**EML2 Echinoderm microtubule-associated protein-like 2, Homo sapiens (entries 1 to 254 of 763)**

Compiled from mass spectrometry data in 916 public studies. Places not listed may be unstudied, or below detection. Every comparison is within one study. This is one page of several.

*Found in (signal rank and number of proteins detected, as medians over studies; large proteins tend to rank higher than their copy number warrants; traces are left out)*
nasal epithelium ALI culture  rank 320 of 4300 (1 study)
placenta barrier model  rank 420 of 7000 (1 study)
nasal epithelium ALI culture (Homo sapiens with Severe acute respiratory syndrome coronavirus 2)  rank 330 of 4300 (1 study)
UPMM2 cells  rank 310 of 3000 (1 study)
patient-derived tumoroids  rank 470 of 6600 (1 study)
honeycomb cyst airway  rank 370 of 3500 (1 study)
small airway  rank 330 of 2600 (1 study)
upper respiratory tract swabs (Homo sapiens with Severe acute respiratory syndrome coronavirus 2)  rank 220 of 1200 (1 study)
tear fluid and conjunctival cells  rank 220 of 1100 (1 study)
tear fluid  rank 330 of 2400 (7 studies, 160 to 480)
UPMM3 cells  rank 400 of 3200 (1 study)
ocular surface  rank 290 of 1600 (1 study)
adipose tissue mast cells  rank 450 of 3000 (1 study)
bronchoalveolar lavage fluid  rank 380 of 2000 (3 studies, 320 to 2200)
pancreatic islets  rank 590 of 4700 (3 studies, 420 to 880)
AGS cells  rank 660 of 5300 (3 studies, 610 to 740)
RERF-LC-KJ cells  rank 530 of 3300 (1 study)
skin mast cells  rank 510 of 2900 (1 study)
interventricular septum  rank 700 of 5400 (1 study)
CD8+ T cell clones  rank 510 of 2800 (1 study)
prostate cancer organoids  rank 800 of 7100 (1 study)
metastatic tumor  rank 440 of 2100 (1 study)
head and neck squamous cell carcinoma tumor  rank 950 of 9200 (1 study)
adrenal gland  rank 820 of 6300 (3 studies, 720 to 1600)
anterior lens capsule  rank 770 of 5500 (1 study)
epidermal keratinocytes  rank 530 of 2600 (2 studies, 390 to 680)
femoral artery  rank 650 of 3600 (1 study)
KM12 cells  rank 890 of 6700 (1 study)
lens  rank 320 of 880 (2 studies, 320 to 330)
air-liquid interface bronchial epithelial cultures (Homo sapiens with Rhinovirus C)  rank 480 of 1900 (1 study)
skin-derived mast cells  rank 700 of 4100 (1 study)
RCC4 cells  rank 880 of 6300 (1 study)
CD4+CCR6+ T cells  rank 780 of 5000 (1 study)
BxPC-3 cells  rank 650 of 3400 (2 studies)
organotypic epidermis  rank 920 of 6700 (1 study)
thyroid gland  rank 740 of 4100 (2 studies, 700 to 780)
TT cells  rank 1100 of 8100 (1 study)
exocrine pancreas  rank 900 of 5800 (2 studies, 800 to 1000)
thoracic aorta  rank 990 of 6800 (1 study)
KM12C cells  rank 1000 of 6800 (1 study)
uterine fluid  rank 610 of 2400 (1 study)
metastatic pancreatic ductal adenocarcinoma tumor  rank 1000 of 7000 (1 study)
nasal mucosa  rank 800 of 4000 (1 study)
NCI-H292 cells  rank 570 of 2000 (1 study)
urinary bladder  rank 710 of 3100 (2 studies, 200 to 1200)
colon goblet cells  rank 1100 of 6800 (1 study)
SK-MEL-28 cells  rank 1400 of 11000 (1 study)
enteroids  rank 1000 of 6300 (1 study)
OKF6/TERT1 cells  rank 850 of 4100 (1 study)
colorectal adenoma  rank 970 of 5200 (2 studies, 720 to 1200)
memory T cells  rank 1000 of 5500 (1 study)
skin organoid epidermis  rank 1100 of 7100 (1 study)
olfactory mucosa  rank 780 of 3300 (1 study)
synovial membrane  rank 1100 of 7000 (1 study)
urothelial tumor cells  rank 830 of 3700 (1 study)
KM12SM cells  rank 1100 of 6700 (1 study)
sweat  rank 410 of 920 (2 studies, 400 to 430)
jejunal enteroids  rank 1100 of 6700 (1 study)
left atrium  rank 1000 of 5300 (1 study)
esophageal epithelium  rank 700 of 2500 (1 study)
MelJuSo cells  rank 1100 of 6700 (1 study)
osteoblasts  rank 1200 of 7100 (1 study)
amnion  rank 650 of 2100 (1 study)
choroid plexus organoids  rank 1100 of 6300 (1 study)
lung airway cells  rank 550 of 1500 (1 study)
platelets  rank 800 of 3100 (7 studies, 500 to 1000)
MCF7 and T47D cells  rank 1200 of 7400 (1 study)
pancreatic neuroendocrine neoplasm  rank 1200 of 7000 (1 study)
blood neutrophils  rank 900 of 3800 (9 studies, middle half 710 to 1200)
prostate  rank 750 of 2500 (3 studies, 510 to 1200)
pancreatic β-like cell spheroids  rank 720 of 2400 (1 study)
retina  rank 960 of 4100 (2 studies, 480 to 1400)
saliva  rank 440 of 860 (2 studies, 310 to 570)
pancreas  rank 900 of 3600 (6 studies, 840 to 1500)
meningioma  rank 700 of 2100 (1 study)
lymphoma cell lines  rank 1400 of 9100 (1 study)
glomerulus  rank 820 of 2900 (2 studies, 540 to 1100)
left ventricle myocardium  rank 800 of 2700 (2 studies, 630 to 970)
B cells  rank 820 of 2900 (3 studies, 330 to 1100)
OE19 cells  rank 870 of 3200 (1 study)
nasal secretions  rank 580 of 1400 (1 study)
epidermis of skin equivalent  rank 940 of 3700 (1 study)
cartilage chondrocytes  rank 870 of 3100 (1 study)
cerebral thrombus  rank 360 of 530 (1 study)
HCCLM3 cells  rank 1200 of 5800 (1 study)
chronic lymphocytic leukemia cells  rank 980 of 3800 (3 studies, 790 to 1200)
peripheral blood mononuclear cells  rank 1200 of 5900 (5 studies, 700 to 2200)
cervical squamous cell carcinoma cells  rank 1300 of 6300 (1 study)
brainstem  rank 1000 of 4000 (1 study)
iris  rank 840 of 2800 (1 study)
right atrium  rank 1200 of 5200 (2 studies, 1000 to 1300)
epidermis  rank 800 of 2400 (2 studies, 570 to 1000)
naive T cells  rank 1200 of 5400 (1 study)
liver metastasis  rank 1400 of 7000 (1 study)
UPMD2 cells  rank 910 of 3200 (1 study)
blood platelets  rank 830 of 2600 (4 studies, 610 to 1700)
lymph node  rank 730 of 2000 (1 study)
pancreatic stroma  rank 1200 of 5300 (1 study)
HBEC3-KT cells  rank 1100 of 4600 (1 study)
glomeruli  rank 1000 of 4000 (2 studies, 960 to 1100)
heart left ventricle  rank 1100 of 4300 (4 studies, 940 to 1400)
endometrium  rank 1000 of 4000 (1 study)
urothelial tumoroids  rank 1000 of 3800 (1 study)
melanoma  rank 1400 of 7300 (3 studies, 980 to 1800)
alveolar type 2 epithelial cells  rank 840 of 2600 (1 study)
SCC13 cells  rank 1100 of 4400 (1 study)
cardiac organoids  rank 1200 of 5200 (2 studies, 970 to 1400)
colon  rank 1100 of 4300 (8 studies, middle half 980 to 1200)
mesangial cells  rank 1400 of 6800 (1 study)
colon mucosa  rank 1000 of 3700 (4 studies, 890 to 1300)
pancreatic tumor  rank 1200 of 5100 (4 studies, 1000 to 2000)
ovarian carcinoma  rank 1100 of 4400 (1 study)
N/TERT keratinocytes  rank 1200 of 4700 (1 study)
transplanted colon organoids  rank 1200 of 4700 (1 study)
pancreatic tumor epithelium  rank 950 of 3200 (1 study)
lung  rank 1100 of 4000 (8 studies, middle half 1000 to 1300)
midbrain organoids  rank 1300 of 6300 (1 study)
SCaBER cells  rank 1200 of 5400 (1 study)
adrenal medulla  rank 850 of 2400 (1 study)
induced regulatory T cells  rank 1000 of 3500 (1 study)
breast  rank 1300 of 5900 (3 studies, 1200 to 1400)
anus  rank 880 of 2600 (1 study)
left ventricle  rank 1200 of 5000 (5 studies, 900 to 2900)
gingival crevicular fluid (Homo sapiens with microbial community)  rank 870 of 2500 (1 study)
bone marrow plasma cells  rank 1200 of 4900 (2 studies, 890 to 1600)
colon organoids  rank 1000 of 3300 (3 studies, 930 to 1800)
RMG-1 cells  rank 890 of 2500 (1 study)
SW1990 cells  rank 1500 of 7000 (1 study)
skin  rank 1000 of 3400 (10 studies, middle half 860 to 1100)
esophagus  rank 1000 of 3400 (5 studies, 640 to 1600)
dermal interstitial fluid  rank 640 of 1300 (1 study)
pericytes  rank 1400 of 6500 (1 study)
Calu-3 cells (Homo sapiens with Severe acute respiratory syndrome coronavirus 2)  rank 1500 of 7400 (4 studies, 1000 to 4000)
intestinal organoid monolayers (Homo sapiens with microbial community)  rank 1400 of 6300 (1 study)
endometrial organoids  rank 590 of 1100 (1 study)
NCI-H1568 cells  rank 1500 of 7200 (1 study)
carotid atherosclerotic plaque  rank 1200 of 4400 (1 study)
sperm  rank 1200 of 4500 (6 studies, 440 to 2100)
MCF10A cells  rank 1400 of 5600 (9 studies, middle half 1200 to 2200)
breast tumor  rank 1200 of 4100 (7 studies, 540 to 1600)
prefrontal cortex  rank 1700 of 8500 (1 study)
patient-derived glioblastoma cells  rank 1200 of 4100 (1 study)
colorectal cancer organoids  rank 1500 of 6200 (3 studies, 1400 to 2000)
cholangiocytes  rank 1700 of 7500 (1 study)
intestinal epithelial cell monolayers  rank 1400 of 5500 (1 study)
NCI-H929 cells  rank 1800 of 8500 (1 study)
lung tumor  rank 1300 of 4700 (5 studies, 1100 to 1600)
intestine  rank 980 of 2600 (1 study)
regulatory T cells  rank 1100 of 3100 (1 study)
MRC-5 cells  rank 1500 of 5900 (1 study)
LP-1 cells  rank 1800 of 8100 (1 study)
MRC-5 cells (Homo sapiens with Simian adenovirus Y25 with Severe acute respiratory syndrome coronavirus 2)  rank 1500 of 5900 (1 study)
HT-29 cells  rank 1700 of 7500 (5 studies, 790 to 2300)
gastric tumor stroma  rank 770 of 1500 (1 study)
placenta  rank 780 of 1600 (3 studies, 760 to 870)
MDA-MB-415 cells  rank 1200 of 4000 (1 study)
LS180 cells  rank 2100 of 11000 (1 study)
gastric tumor tissue immune cells  rank 800 of 1600 (1 study)
CD4+ T cells  rank 1400 of 5300 (2 studies, 1300 to 1600)
cancer-associated fibroblasts  rank 1600 of 6700 (2 studies, 1300 to 1900)
LS1034 cells  rank 1800 of 7900 (1 study)
NCI-H2030 cells  rank 1600 of 6500 (2 studies, 1200 to 2000)
trigeminal ganglion  rank 950 of 2300 (1 study)
CD8+ CAR-T cells  rank 1600 of 6400 (1 study)
dental pulp stem cells  rank 1300 of 4400 (1 study)
articular chondrocytes  rank 1700 of 7200 (1 study)
heart  rank 1200 of 3500 (4 studies, 870 to 1800)
A-498 cells  rank 1700 of 7400 (1 study)
iPSC-derived microglia  rank 1600 of 6500 (3 studies, 1400 to 1900)
pancreatic ductal adenocarcinoma xenograft (Homo sapiens with Mus musculus)  rank 1100 of 2800 (1 study)
KURAMOCHI cells  rank 1500 of 5100 (1 study)
meninges  rank 1000 of 2400 (1 study)
pericytes (Homo sapiens with Human immunodeficiency virus 1 with Severe acute respiratory syndrome coronavirus 2)  rank 1600 of 6500 (1 study)
appendix  rank 920 of 2000 (1 study)
foreskin fibroblasts  rank 1700 of 7200 (1 study)
colorectal tumor  rank 1300 of 4000 (5 studies, 1000 to 1800)
HCC1937 cells  rank 1300 of 4100 (1 study)
HaCaT cells  rank 1800 of 7500 (4 studies, 1500 to 2600)
neutrophils  rank 1100 of 3100 (4 studies, 770 to 1800)
CD3+ T cells  rank 1200 of 3100 (1 study)
bronchial epithelial cells (Homo sapiens with Severe acute respiratory syndrome coronavirus 2)  rank 1500 of 5400 (1 study)
myocardium  rank 1100 of 2800 (1 study)
substantia nigra  rank 1500 of 5000 (2 studies, 1300 to 1600)
BJ-5ta cells  rank 1700 of 6400 (1 study)
monocyte-derived mature dendritic cells (Homo sapiens with Human alphaherpesvirus 2)  rank 1300 of 3900 (1 study)
HaCaT cells (Homo sapiens with Human alphaherpesvirus 1)  rank 1700 of 6600 (1 study)
intermediate monocytes  rank 1300 of 4100 (1 study)
limbal epithelial stem cells  rank 1300 of 4100 (1 study)
kidney cortex  rank 1400 of 4600 (2 studies, 1400 to 1500)
CD8+ T cells  rank 1000 of 2400 (2 studies, 830 to 1200)
monocyte-derived mature dendritic cells  rank 1300 of 3900 (1 study)
ovarian clear cell carcinoma cells  rank 1700 of 6100 (1 study)
Capan-2 cells  rank 1300 of 3600 (2 studies, 1100 to 1500)
seminal vesicle  rank 920 of 1800 (1 study)
jejunal mucosa  rank 1700 of 6400 (1 study)
keratinocytes  rank 1400 of 4100 (6 studies, 1100 to 2400)
kidney tubulointerstitium  rank 1800 of 6800 (1 study)
H460 cells  rank 1700 of 6500 (1 study)
K029A cells  rank 1800 of 6600 (1 study)
naive B cells  rank 1200 of 3300 (2 studies, 820 to 1700)
bronchial epithelial cells  rank 1600 of 5500 (1 study)
epithelium overlying fibroblastic foci  rank 1100 of 2500 (1 study)
craniopharyngioma  rank 1600 of 5300 (1 study)
pericytes (Homo sapiens with Severe acute respiratory syndrome coronavirus 2)  rank 1800 of 6500 (1 study)
right atrial appendage  rank 1400 of 3900 (1 study)
jejunal enterocytes  rank 1700 of 6200 (1 study)
ovarian tumor  rank 1900 of 7300 (3 studies, 1300 to 2500)
tumor  rank 1700 of 6200 (1 study)
SW1463 cells  rank 2000 of 8600 (1 study)
trophoblast stem cells  rank 1600 of 5200 (2 studies, 1500 to 1700)
thrombus  rank 940 of 1800 (2 studies, 480 to 1400)
EGI-1 cells  rank 1700 of 5800 (1 study)
CD4+ CAR-T cells  rank 1600 of 5100 (1 study)
subcutaneous adipose tissue  rank 1400 of 3900 (3 studies, 710 to 2200)
mature monocyte-derived dendritic cells  rank 1400 of 3800 (1 study)
monocyte-derived mature dendritic cells (Homo sapiens with Human alphaherpesvirus 1)  rank 1400 of 3900 (1 study)
stem cell-derived cardiomyocyte aggregates  rank 1400 of 4000 (1 study)
bronchial epithelial cells (Homo sapiens with Severe acute respiratory syndrome-related coronavirus)  rank 1700 of 5400 (1 study)
exocrine pancreas parenchyma  rank 1100 of 2500 (1 study)
KMS-34 cells  rank 1600 of 4700 (1 study)
OPM-2 cells  rank 2100 of 8100 (1 study)
infrarenal aorta  rank 1100 of 2300 (1 study)
oral squamous cell carcinoma  rank 1600 of 4600 (1 study)
3D bone model  rank 1300 of 3300 (1 study)
mature monocyte-derived dendritic cells (Homo sapiens with human herpesvirus 2)  rank 1400 of 3800 (1 study)
low-grade serous ovarian cancer cells  rank 1300 of 3400 (1 study)
HEK293 Flp-In cells  rank 2100 of 8400 (1 study)
aortic valve  rank 1400 of 3800 (1 study)
activated CD4+ T cells  rank 1400 of 3400 (1 study)
QH cells  rank 1400 of 3500 (1 study)
mature scar  rank 880 of 1400 (1 study)
mesenchymal stem cells  rank 1900 of 6900 (2 studies, 1600 to 2300)
white matter  rank 1700 of 5200 (2 studies, 1200 to 2200)
T cells  rank 1500 of 3900 (6 studies, 820 to 2100)
retinal pigment epithelium  rank 2000 of 7100 (1 study)
HFFF2 cells  rank 1900 of 6700 (1 study)
ileum  rank 1400 of 3500 (1 study)
kidney  rank 1400 of 3600 (6 studies, 1000 to 1800)
cultured cancer cells  rank 2200 of 8300 (1 study)
visceral adipose tissue  rank 1100 of 2000 (2 studies, 640 to 1500)
A2780 cells  rank 2000 of 7300 (3 studies, 1600 to 2600)
fibroblasts (Homo sapiens with Murine respirovirus)  rank 2100 of 7300 (1 study)
Caco-2 cells  rank 1700 of 5200 (5 studies, 1300 to 4600)
conventional CD4+ T cells  rank 1300 of 3000 (1 study)
thyroid  rank 1100 of 1900 (3 studies, 760 to 1100)
RT-112 cells  rank 1200 of 2600 (2 studies, 1100 to 1400)
lung alveoli  rank 990 of 1700 (1 study)
SeAx cells  rank 1400 of 3500 (1 study)
tumor interstitial fluid  rank 1100 of 2200 (1 study)
THP-1 macrophages (Homo sapiens with Vaccinia virus)  rank 2100 of 7200 (1 study)
WM239A cells  rank 2100 of 7200 (1 study)
KM12L4a cells  rank 1800 of 5600 (1 study)
microglia  rank 2100 of 7200 (1 study)
A431/CCKBR cells  rank 1500 of 3500 (1 study)